# Plasmodium falciparum PMX Plasmepsin X

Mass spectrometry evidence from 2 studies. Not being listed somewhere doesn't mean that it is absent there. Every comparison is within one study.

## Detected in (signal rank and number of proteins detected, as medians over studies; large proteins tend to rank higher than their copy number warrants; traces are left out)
- stage V gametocytes — #640 of 2300 (1 study)
- gametocytes — #2800 of 4300 (1 study)
- cultured cells — #2800 of 4100 (1 study)

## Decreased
- Plasmodium falciparum gametocytes in cultured human red blood cells; GD1 knockout vs wild type, day 3: 1.6-fold (n=5)